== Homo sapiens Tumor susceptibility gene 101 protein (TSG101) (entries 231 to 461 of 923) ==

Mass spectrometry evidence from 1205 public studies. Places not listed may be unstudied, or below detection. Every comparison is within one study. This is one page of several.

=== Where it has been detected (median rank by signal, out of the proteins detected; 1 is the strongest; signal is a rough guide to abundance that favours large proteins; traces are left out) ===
- T24 cells [no. 1800 of 5700 (3 studies, 1400 to 2000)]
- AC16 cells [no. 1900 of 6500 (2 studies, 1700 to 2100)]
- Caco-2 cells [no. 1700 of 5200 (5 studies, 1000 to 2600)]
- giant cell tumor of bone cells [no. 2000 of 7000 (1 study)]
- fibroblasts [no. 1900 of 6800 (5 studies, 1700 to 2900)]
- H441 cells [no. 2100 of 7600 (3 studies, 1500 to 2400)]
- SK-N-BE(2) cells [no. 1900 of 6600 (2 studies, 1500 to 2400)]
- aortic endothelial cells [no. 1800 of 6100 (2 studies, 1400 to 2300)]
- BT-549 cells [no. 1800 of 5900 (4 studies, 1100 to 2300)]
- A549 cells (Homo sapiens with Severe acute respiratory syndrome coronavirus 2) [no. 1500 of 4100 (4 studies, 1300 to 1800)]
- MDA-MB-231 cells [no. 1600 of 4800 (32 studies, middle half 1200 to 1800)]
- LNCaP cells [no. 1900 of 6100 (6 studies, 740 to 2600)]
- temporal cortex [no. 1600 of 4800 (2 studies, 1600 to 1700)]
- QBI-293 cells [no. 2000 of 7000 (1 study)]
- naive B cells [no. 1400 of 3300 (2 studies, 760 to 2000)]
- myoblasts (Homo sapiens with Zika virus) [no. 1400 of 3300 (1 study)]
- iPSC-derived astrocytes [no. 2000 of 6800 (4 studies, 940 to 2900)]
- CD4+ CAR-T cells [no. 1700 of 5100 (1 study)]
- THP-1 macrophages [no. 1800 of 5500 (7 studies, 870 to 2200)]
- ES-2 cells [no. 1700 of 4800 (1 study)]
- amniotic fluid cells [no. 1000 of 1800 (3 studies, 920 to 1800)]
- breast tumor [no. 1600 of 4400 (6 studies, 1400 to 2300)]
- DKFZ-BT40 cells [no. 1800 of 5600 (1 study)]
- HFFF-TERT fibroblasts (Homo sapiens with Human betaherpesvirus 5) [no. 2000 of 7000 (2 studies, 1800 to 2200)]
- iPSC-derived cardiac cells [no. 2000 of 6800 (1 study)]
- MO3.13 cells [no. 1400 of 3100 (1 study)]
- A549 cells [no. 1900 of 6300 (27 studies, middle half 1500 to 2400)]
- LP-1 cells [no. 2200 of 8100 (1 study)]
- SCC61 cells [no. 1400 of 3300 (1 study)]
- SW480 cells [no. 2000 of 6700 (8 studies, middle half 1600 to 2500)]
- brain endothelial cells [no. 2300 of 8500 (1 study)]
- MCF10A cells [no. 2000 of 6800 (6 studies, 1000 to 3400)]
- Ishikawa cells [no. 1800 of 5400 (2 studies, 1200 to 2400)]
- HEK293A cells [no. 1600 of 4400 (1 study)]
- CD4+CCR6+ T cells [no. 1700 of 5000 (1 study)]
- liver endothelial cells [no. 2200 of 8400 (1 study)]
- HFFF2 cells [no. 2000 of 6700 (1 study)]
- lentoid bodies [no. 2300 of 8700 (1 study)]
- KMS-34 cells [no. 1700 of 4700 (1 study)]
- SK-BR-3 cells [no. 1800 of 5700 (2 studies, 1100 to 2500)]
- jejunal enterocytes [no. 1900 of 6200 (1 study)]
- OVSAHO cells [no. 1700 of 5000 (1 study)]
- umbilical vein endothelial cells [no. 1800 of 5600 (4 studies, 1200 to 2900)]
- adipose tissue mast cells [no. 1300 of 3000 (1 study)]
- DU145 cells [no. 1900 of 6200 (2 studies, 1600 to 2300)]
- RKO cells [no. 1800 of 5600 (8 studies, middle half 1600 to 2100)]
- iPSC-derived cardiomyocytes [no. 1900 of 6000 (7 studies, 1300 to 3000)]
- peripheral blood leukocytes [no. 1600 of 4100 (1 study)]
- stem cell-derived cerebral organoids [no. 1800 of 5600 (1 study)]
- OPM-2 cells [no. 2200 of 8100 (1 study)]
- A2780 cells [no. 2100 of 7300 (3 studies, 2100 to 3000)]
- blood outgrowth endothelial cells [no. 2300 of 8300 (1 study)]
- iPSC-derived midbrain dopaminergic neurons [no. 2100 of 6800 (2 studies, 1800 to 2300)]
- OVCAR-8 cells [no. 2000 of 6300 (2 studies, 1800 to 2200)]
- urothelial cells (Homo sapiens with BK polyomavirus) [no. 2200 of 7500 (1 study)]
- entorhinal cortex [no. 1700 of 4800 (1 study)]
- 22Rv1 cells [no. 1900 of 6000 (5 studies, 920 to 3100)]
- cardiac fibroblasts [no. 1600 of 3900 (1 study)]
- RD cells [no. 2200 of 7700 (2 studies, 2100 to 2300)]
- intestinal epithelial cell monolayers [no. 1900 of 5500 (1 study)]
- LN-229 cells [no. 1300 of 2900 (1 study)]
- BxPC-3 cells [no. 1500 of 3400 (2 studies)]
- pancreatic stellate cells [no. 1600 of 4200 (1 study)]
- KGN cells [no. 1600 of 4100 (3 studies, 1500 to 1700)]
- skin mast cells [no. 1400 of 2900 (1 study)]
- proximal tubular epithelial cells [no. 2000 of 6400 (1 study)]
- bronchial epithelial cells (Homo sapiens with Severe acute respiratory syndrome coronavirus 2) [no. 1800 of 5400 (1 study)]
- U251 cells [no. 1900 of 5400 (3 studies, 1700 to 2900)]
- HFF-1 cells (Homo sapiens with Monkeypox virus) [no. 1400 of 3000 (1 study)]
- pericytes (Homo sapiens with Severe acute respiratory syndrome coronavirus 2) [no. 2000 of 6500 (1 study)]
- U2OS cells [no. 1800 of 5200 (18 studies, middle half 1500 to 2200)]
- RC-K8 cells [no. 2200 of 7800 (1 study)]
- Ramos cells [no. 2100 of 6600 (3 studies, 1600 to 3500)]
- tonsil [no. 1800 of 5000 (1 study)]
- JeKo-1 cells [no. 1900 of 5500 (1 study)]
- B cells [no. 1400 of 2900 (3 studies, 1300 to 1600)]
- pericytes (Homo sapiens with Human immunodeficiency virus 1 with Severe acute respiratory syndrome coronavirus 2) [no. 2100 of 6500 (1 study)]
- prostate [no. 1700 of 4700 (2 studies, 1600 to 1900)]
- bronchial epithelial cells (Homo sapiens with Severe acute respiratory syndrome-related coronavirus) [no. 1900 of 5400 (1 study)]
- DAOY cells [no. 2000 of 5900 (2 studies, 1300 to 2700)]
- patient-derived tumoroids [no. 2100 of 6600 (1 study)]
- tumor pericytes [no. 1900 of 5600 (1 study)]
- A375R cells [no. 1900 of 5600 (1 study)]
- SeAx cells [no. 1500 of 3500 (1 study)]
- substantia nigra [no. 1900 of 5200 (1 study)]
- mitral valve [no. 1400 of 3000 (1 study)]
- MV4-11 cells [no. 2100 of 6700 (5 studies, 1700 to 2800)]
- T-REx-293 cells [no. 2200 of 7100 (2 studies, 1700 to 2700)]
- MCF-7 cells [no. 1800 of 5000 (27 studies, middle half 1600 to 2400)]
- prostate cancer cells [no. 2200 of 7100 (3 studies, 1200 to 2200)]
- H1299 cells [no. 2200 of 7300 (3 studies, 1700 to 2600)]
- SW480 and SW620 cells [no. 1600 of 3700 (1 study)]
- enteroids [no. 2100 of 6300 (1 study)]
- aortic smooth muscle cells [no. 1900 of 5300 (1 study)]
- QH cells [no. 1600 of 3500 (1 study)]
- colorectal adenoma [no. 1900 of 5200 (2 studies, 1500 to 2200)]
- MelJuSo cells [no. 1900 of 5000 (2 studies, 1600 to 2100)]
- brain microvascular endothelial cells [no. 1800 of 4900 (5 studies, 1600 to 2800)]
- leukemic stem/progenitor cells [no. 2300 of 7800 (1 study)]
- OCI-AML3 cells [no. 1700 of 4300 (3 studies, 1500 to 2200)]
- dermal fibroblasts [no. 2000 of 5700 (9 studies, middle half 1700 to 2400)]
- neuroblastoma cells [no. 1400 of 2700 (2 studies, 920 to 1800)]
- HEL cells [no. 1900 of 5500 (1 study)]
- HFFF2 cells (Homo sapiens with Human betaherpesvirus 5) [no. 2200 of 6800 (1 study)]
- LGG275 astrocytoma cells [no. 1900 of 5300 (1 study)]
- VCaP cells [no. 2100 of 6300 (2 studies)]
- HPAF-II cells [no. 1500 of 3400 (2 studies, 1100 to 2000)]
- myocardium [no. 1400 of 2800 (1 study)]
- HT-29 cells [no. 2200 of 7100 (6 studies, 1800 to 2600)]
- SK-MEL-147 cells [no. 2400 of 8000 (1 study)]
- NBL-S cells [no. 1700 of 3900 (1 study)]
- lung [no. 2000 of 5800 (5 studies, 1700 to 2500)]
- peripheral blood AML blasts [no. 2000 of 5500 (1 study)]
- pheochromocytoma cells [no. 1600 of 3600 (1 study)]
- thrombus [no. 1300 of 2300 (1 study)]
- OMM2.5 cells [no. 1500 of 3400 (1 study)]
- trophoblast stem cells [no. 1900 of 5200 (2 studies, 1600 to 2200)]
- IGROV1 cells [no. 1900 of 5200 (1 study)]
- NLF cells [no. 1600 of 3600 (1 study)]
- frontal cortex [no. 1600 of 3700 (4 studies, 520 to 2200)]
- Huh7 cells (Homo sapiens with Severe acute respiratory syndrome coronavirus 2) [no. 2100 of 5900 (2 studies, 1700 to 2400)]
- mature monocyte-derived dendritic cells (Homo sapiens with human herpesvirus 1) [no. 1600 of 3800 (1 study)]
- mobilized peripheral blood CD34+ cells [no. 2400 of 8300 (1 study)]
- heart left ventricle [no. 2000 of 5500 (3 studies, 1100 to 2200)]
- colon cancer cells [no. 2100 of 6100 (1 study)]
- monocyte-derived macrophages [no. 2000 of 5800 (5 studies, 1300 to 2700)]
- skin fibroblasts [no. 1700 of 4100 (9 studies, middle half 1600 to 1800)]
- Huh7 cells [no. 2300 of 7300 (10 studies, middle half 1700 to 2500)]
- left atrium [no. 2000 of 5300 (1 study)]
- HFF-1 cells [no. 1800 of 4700 (4 studies, 1500 to 2200)]
- MOLM-13 cells [no. 2100 of 5800 (3 studies, 1800 to 2100)]
- OKF6/TERT1 cells [no. 1700 of 4100 (1 study)]
- CaOV3 cells [no. 1900 of 5000 (1 study)]
- white matter [no. 1900 of 4700 (2 studies, 1500 to 2200)]
- ABC-1 cells [no. 1600 of 3300 (1 study)]
- HT-1080 cells [no. 1900 of 5000 (5 studies, 1400 to 2100)]
- HLE-B3 cells [no. 1800 of 4600 (1 study)]
- pancreatic islets [no. 2100 of 5800 (2 studies, 1900 to 2200)]
- LM3 cells [no. 2000 of 5300 (1 study)]
- T cells [no. 1700 of 4100 (6 studies, 1300 to 2800)]
- CD8+ CAR-T cells [no. 2200 of 6400 (1 study)]
- mature monocyte-derived dendritic cells [no. 1700 of 3800 (1 study)]
- urinary bladder [no. 1800 of 4600 (1 study)]
- cancer-associated fibroblasts [no. 2200 of 6700 (2 studies, 1100 to 3400)]
- hippocampus [no. 1800 of 4200 (3 studies, 1400 to 2400)]
- iPSC-derived macrophages [no. 2000 of 5300 (3 studies, 1700 to 2700)]
- HaCaT cells [no. 2500 of 8400 (3 studies, 2300 to 2600)]
- mesenchymal stem cells [no. 1900 of 4800 (4 studies, 1500 to 2300)]
- right atrium [no. 2000 of 5200 (2 studies, 1800 to 2200)]
- DLD-1 cells [no. 1800 of 4200 (8 studies, middle half 1500 to 2000)]
- pancreatic cancer cell lines [no. 1600 of 3500 (1 study)]
- breast [no. 2200 of 6600 (2 studies, 2000 to 2400)]
- exocrine pancreas parenchyma [no. 2100 of 5900 (1 study)]
- patient-derived glioblastoma cells [no. 1700 of 4100 (1 study)]
- THP-1 cells [no. 2000 of 5500 (14 studies, middle half 1500 to 2400)]
- SK-HEP-1 cells [no. 1700 of 3600 (1 study)]
- MEG-01 cells [no. 2400 of 7300 (2 studies, 2300 to 2400)]
- embryonic stem cells [no. 2300 of 7200 (5 studies, 1800 to 3100)]
- trigeminal ganglion [no. 1300 of 2300 (1 study)]
- JHOC-5 cells [no. 2300 of 6900 (2 studies, 1800 to 2700)]
- lung microvascular endothelial cells [no. 1900 of 4600 (1 study)]
- LX-2 cells [no. 2400 of 7300 (2 studies, 1700 to 3000)]
- WI-38 cells [no. 1400 of 2500 (1 study)]
- colorectal tumor [no. 2200 of 6100 (3 studies, 2100 to 3300)]
- A549 cells (Homo sapiens with Influenza B virus) [no. 2000 of 5300 (1 study)]
- Huh7 cells (Homo sapiens with MERS coronavirus) [no. 2300 of 6900 (1 study)]
- HFE145 cells [no. 1400 of 2400 (1 study)]
- hTERT-BJ-5ta fibroblasts [no. 1300 of 2300 (1 study)]
- iPSC-derived podocytes [no. 1600 of 3400 (1 study)]
- liver spheroids [no. 2200 of 5900 (1 study)]
- hESC-derived organoids [no. 2400 of 7200 (1 study)]
- differentiated neural progenitor cells [no. 2200 of 5900 (1 study)]
- intestine [no. 1400 of 2600 (1 study)]
- left ventricle [no. 2000 of 5000 (5 studies, 1900 to 2900)]
- KM12 cells [no. 2100 of 5500 (2 studies, 1800 to 2300)]
- skin [no. 1600 of 3400 (7 studies, 1300 to 2000)]
- soleus muscle [no. 1700 of 3600 (1 study)]
- left ventricle myocardium [no. 1500 of 2800 (1 study)]
- vertebra [no. 2100 of 5700 (1 study)]
- monocyte-derived mature dendritic cells [no. 1800 of 3900 (1 study)]
- N/TERT keratinocytes [no. 1900 of 4700 (1 study)]
- pancreatic ductal adenocarcinoma xenograft (Homo sapiens with Mus musculus) [no. 1500 of 2800 (1 study)]
- 293T cells [no. 2100 of 5400 (2 studies, 2000 to 2200)]
- MKL-1 cells (Homo sapiens with Merkel cell polyomavirus) [no. 1800 of 3900 (1 study)]
- granulosa cells [no. 1800 of 4000 (4 studies, 1500 to 3000)]
- bone marrow mesenchymal stromal cells [no. 2000 of 4800 (2 studies, 1900 to 2100)]
- retinal pigment epithelium [no. 2400 of 7100 (1 study)]
- prostate tumor orthograft (Homo sapiens with Mus musculus) [no. 1500 of 3000 (1 study)]
- KURAMOCHI cells [no. 2000 of 5100 (1 study)]
- pancreatic stroma [no. 2100 of 5300 (1 study)]
- BT-20 cells [no. 2200 of 6000 (2 studies, 2000 to 2400)]
- head and neck squamous cell carcinoma tumor [no. 2700 of 9200 (1 study)]
- A549 cells (Homo sapiens with Influenza A virus) [no. 2400 of 7100 (4 studies, 2000 to 3000)]
- epidermis [no. 1400 of 2200 (2 studies, 1200 to 1500)]
- CHLA-266 cells [no. 1500 of 2700 (1 study)]
- OVCAR-3 cells [no. 2700 of 8700 (2 studies, 2200 to 3200)]
- MKN45 cells [no. 1400 of 2400 (1 study)]
- synovial fibroblasts [no. 2200 of 6000 (1 study)]
- dental pulp stem cells [no. 1900 of 4400 (1 study)]
- gingival crevicular fluid (Homo sapiens with microbial community) [no. 1400 of 2500 (1 study)]
- right atrial appendage [no. 1800 of 3900 (1 study)]
- NCI-H929 cells [no. 2700 of 8500 (1 study)]
- mammary epithelial and breast cancer cell lines [no. 1900 of 4300 (1 study)]
- UT-7 cells [no. 2200 of 5900 (1 study)]
- KBM-7 cells [no. 2500 of 7500 (1 study)]
- BT40 cells [no. 2000 of 4600 (1 study)]
- melanoma [no. 2500 of 7300 (3 studies, 1600 to 2900)]
- HPNE cells [no. 2000 of 4900 (1 study)]
- CD8+ T cells [no. 1400 of 2500 (2 studies, 900 to 2000)]
- SW620 cells [no. 2400 of 6800 (3 studies, 1400 to 2500)]
- HGEK-16 gingival keratinocytes (Homo sapiens with Aggregatibacter actinomycetemcomitans) [no. 1700 of 3300 (1 study)]
- Kasumi-1 cells [no. 1900 of 4500 (3 studies, 1400 to 2800)]
- epidermal keratinocytes [no. 1700 of 3400 (2 studies, 1400 to 2000)]
- UM-UC-3 cells [no. 1900 of 4100 (2 studies, 1400 to 2300)]
- bladder cancer cell lines [no. 2000 of 4900 (1 study)]
- Caco-2 cells (Homo sapiens with Severe acute respiratory syndrome coronavirus 2) [no. 2100 of 5100 (4 studies, 1800 to 2700)]
- iPSC-derived neurons [no. 2400 of 6800 (6 studies, 1700 to 2600)]
- esophageal epithelium [no. 1500 of 2500 (1 study)]
- OCI-Ly1 cells [no. 2600 of 7900 (1 study)]
- sputum [no. 1400 of 2200 (2 studies, 1100 to 1600)]
- induced pluripotent stem cells [no. 2600 of 7700 (14 studies, middle half 2200 to 3100)]
- OCI-AML2 cells [no. 2100 of 5200 (2 studies, 1500 to 2700)]
- SET-2 cells [no. 2300 of 5900 (1 study)]
- ovarian tumor [no. 2500 of 7300 (3 studies, 2300 to 2700)]
- skeletal muscle fibers [no. 1400 of 2300 (2 studies)]
- neural stem cell spheroids [no. 1500 of 2600 (1 study)]
- frontal lobe [no. 1600 of 3000 (1 study)]
- SU.86.86 cells [no. 2600 of 7900 (1 study)]
- Ewing sarcoma xenograft tumors (Homo sapiens with Mus musculus) [no. 2200 of 5600 (1 study)]
- Merkel cell carcinoma xenograft tumor (Homo sapiens with Mus musculus) [no. 3000 of 11000 (1 study)]
- pancreas [no. 2300 of 6300 (2 studies, 1700 to 3000)]